Caenorhabditis elegans sbt-1 (Seven B Two (Mammalian 7BT prohormone convertase chaperone) homolog)

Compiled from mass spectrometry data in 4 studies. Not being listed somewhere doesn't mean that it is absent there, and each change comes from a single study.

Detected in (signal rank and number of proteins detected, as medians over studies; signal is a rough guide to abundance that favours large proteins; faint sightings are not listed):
dauer larva	no. 2100 of 3100 (1 study)
whole organism	no. 2700 of 4800 (2 studies, 2700 to 2800)
young adult	no. 3800 of 5400 (1 study)

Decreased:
L3 larvae (exiting dauer) vs dauer larvae [whole daf-2(e1370) mutant Caenorhabditis elegans larvae]: quantified only in dauer (n=3)